Sus scrofa MTO1 Protein MTO1 homolog, mitochondrial

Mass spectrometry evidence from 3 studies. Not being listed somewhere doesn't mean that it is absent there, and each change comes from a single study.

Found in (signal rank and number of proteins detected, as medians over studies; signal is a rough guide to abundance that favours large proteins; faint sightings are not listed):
  anterior pituitary cells [#1700 of 6400 (1 study)]
  right ventricle [#3500 of 5000 (1 study)]
  left ventricle [#3500 of 5000 (1 study)]
  pancreatic ductal organoids [#5200 of 8300 (1 study)]